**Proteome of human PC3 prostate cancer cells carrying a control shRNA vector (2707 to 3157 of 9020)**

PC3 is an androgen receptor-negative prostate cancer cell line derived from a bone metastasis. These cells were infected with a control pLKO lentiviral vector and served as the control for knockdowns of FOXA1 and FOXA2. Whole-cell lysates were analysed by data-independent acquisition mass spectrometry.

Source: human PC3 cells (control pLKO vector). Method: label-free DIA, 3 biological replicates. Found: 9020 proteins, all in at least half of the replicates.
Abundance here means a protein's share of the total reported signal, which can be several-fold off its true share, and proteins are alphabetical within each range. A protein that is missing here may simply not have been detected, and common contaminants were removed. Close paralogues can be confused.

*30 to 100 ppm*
AARS2
AARSD1
ABHD11
ABI2
ACAA2
ACAD8
ACAD9
ACADS
ACSF3
ADA
ADAM10
ADNP
AGL
AGPAT1
AHCTF1
AJUBA
AKAP1
AKAP8
AKR1C3
ANKRD17
ANTXR2
AP1S2
APPL2
AQR
ARGLU1
ARHGAP17
ARHGAP5
ARL6IP4
ASL
ATG5
ATL2
ATP2C1
ATP6AP1
ATRX
AVL9
B3GAT3
BAIAP2
BCAS3
BCAT2
BID
BIN3
BRD4
BROX
C12orf57
C2CD2
C5orf22
CAMSAP2
CARMIL1
CASP7
CBX5
CBX8
CCDC22
CCDC43
CD46
CDC16
CDK2
CETN2
CHD2
CKS1B
CLASP2
CLGN
CNOT10
CNPY3
COIL
COL18A1
COMMD3
COMMD4
CORO7
CPSF1
CPSF2
CRBN
CRYL1
CRYZL1
CSRP2
CSTF2T
CTSA
CWC27
CYTH1
DCAF7
DCK
DDRGK1
DDX10
DDX20
DDX24
DERPC
DGKE
DHRS4
DHX16
DHX57
DIAPH2
DIDO1
DIMT1
DNAJC2
DNTTIP1
DOCK6
EBP
EEPD1
EFL1
EHBP1L1
EHHADH
EIF4G3
EML2
ENOSF1
EPN2
ERCC6L
ERLIN1
ERRFI1
ETNK1
EXOC6B
EXOSC5
EXOSC8
FAM120B
FAM50A
FASTKD2
FBXO2
FHL2
FITM2
FMR1
FN1
FNBP1
FNTB
FOXK1
FOXRED1
FST
FTSJ1
FYTTD1
GATAD2A
GATD1
GBA2
GCC1
GDAP2
GID8
GIT2
GLCCI1
GNAI1
GNL3L
GOLGA4
GOLGA7
GON7
GRB10
GRPEL2
GSK3B
GSPT2
GSTCD
GSTT1
GTF2A1
HAX1
HEATR3
HECTD1
HECTD3
HELZ
HGS
HID1
HLA-C
HOOK3
HPF1
HSD17B11
HSPA13
HTATIP2
HTRA2
IFI35
IFIT5
IMPA2
INPP5K
INPPL1
INTS3
IRGQ
ISG20
ITCH
ITFG1
ITGA5
ITGB5
ITPR2
ITSN2
KCNAB2
KCTD12
KIF13B
LACTB
LAMB2
LAMC1
LANCL2
LARP4B
LBR
LCN2
LIG1
LIMA1
LIPA
LLGL2
LNPK
LPP
LRCH1
LRWD1
MAP1LC3B2/MAP1LC3B
MAP2K3
MAP3K20
MAP7D1
MAPK3
MAPKAPK2
MBLAC2
MCAT
MCCC1
MCU
MKI67
MOB4
MPDU1
MROH1
MRPL10
MRPL21
MRPL22
MRPL44
MRPL53
MRPS15
MRPS25
MT-ATP8
MTOR
MUC5AC
MYO1D
NAA35
NANP
NCOA5
NCSTN
NDUFAF7
NDUFB7
NELFCD
NFIC
NFS1
NGEF
NIFK
NKRF
NMT2
NNT
NOB1
NOP10
NOP9
NPM3
NRF1
NT5DC1
NT5DC3
NUBPL
NUDT16
NUFIP2
NUP188
NXF1
OCIAD1
OCIAD2
OSBPL3
PACC1
PAK1
PALS1
PALS2
PARN
PATL1
PCK2
PCYT2
PDCD4
PDE5A
PDXP
PEX19
PEX3
PGAM5
PHKB
PI3
PIH1D1
PIK3C2A
PITPNC1
PKN1
PLCH1
PML
PNO1
POGLUT1
POGZ
POLR1A
POLR2A
POLR2J/POLR2J3
POLR2L
PPIE
PPIG
PPIL4
PPM1F
PPP1R13L
PPP1R18
PPP1R7
PPP1R8
PPP2R5C
PPP4R3A
PPT1
PREPL
PRKCD
PRNP
PRRC2A
PRXL2B
PTGR3
PTPRF
PTPRK
PTRHD1
PUM3
PURA
PURB
PXK
PYCARD
RAB35
RAB8B
RABGAP1
RABGGTB
RABL3
RALGAPA1
RALGAPB
RANBP6
RBFOX2
RBM10
RBM22
RBM27
RBM28
RBMS1
RCOR1
RHOT1
RIN2
RIOX1
RNASEH2A
RPAP1
RPP30
RPP40
RRAGA
RUFY2
SCAF4
SCAF8
SCAMP2
SCAMP4
SCARB1
SCD
SCFD2
SCOC
SCPEP1
SCRN3
SDHAF2
SDSL
SEL1L
SEMA4B
SFXN3
SHMT1
SHPK
SHTN1
SIPA1L1
SLC25A12
SLC2A1
SLC35E1
SLC39A7
SLC44A1
SLC5A3
SMAD4
SMAP2
SMARCD2
SMNDC1
SMYD5
SNAP23
SNX12
SPG21
SPIRE1
SPRYD7
SRA1
SRGN
SRXN1
SSH3
ST3GAL1
STRN
STRN3
SUGP2
SUMF2
SUPT5H
TAMM41
TAP1
TCAF2
TCEA1
TCEAL4
TFB2M
TFF3
TGFB1I1
THBS1
THG1L
THUMPD1
THUMPD3
TIMM10
TJP1
TM7SF2
TMED1
TMEM106B
TMEM205
TMEM87A
TMTC3
TMX4
TOE1
TOM1
TOR1AIP1
TOX4
TRADD
TRIAP1
TRIP11
TRMT61A
TRNT1
TRPM4
TRPT1
TSC22D1
TSPAN13
TSPAN6
TSPAN8
TSPYL5
TUBGCP4
TXNRD2
TYMP
TYSND1
UBE2A
UBE2E1
UBE2L6
UBE3C
UBP1
UBQLN2
UBR5
UBXN7
UNC93B1
UPP1
USP28
USP4
UTRN
VAC14
VIRMA
VPS11
VPS33A
VPS37B
VPS39
VPS4A
VWA8
WASHC3
WDR13
WDR33
WDR4
WDR44
WDR48
WDR55
WDR74
WNK1
WTAP
WWTR1
XPNPEP3
YIPF3
YTHDC2
ZC3H11A
ZC3HC1
ZFYVE1
ZMYND8
ZNF638
ZWILCH